== Checkpoint protein (HUS1), Chlorocebus sabaeus [A0A0D9RTD7] ==

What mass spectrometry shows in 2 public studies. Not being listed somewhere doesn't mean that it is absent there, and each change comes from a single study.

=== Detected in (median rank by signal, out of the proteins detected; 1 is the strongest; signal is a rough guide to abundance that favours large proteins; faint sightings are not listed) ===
  Vero E6 cells (Chlorocebus sabaeus with Severe acute respiratory syndrome coronavirus 2); rank 3400 of 6100 (1 study)
  Vero E6 cells; rank 3400 of 6100 (1 study)
  COS-7 cells; rank 5000 of 7900 (1 study)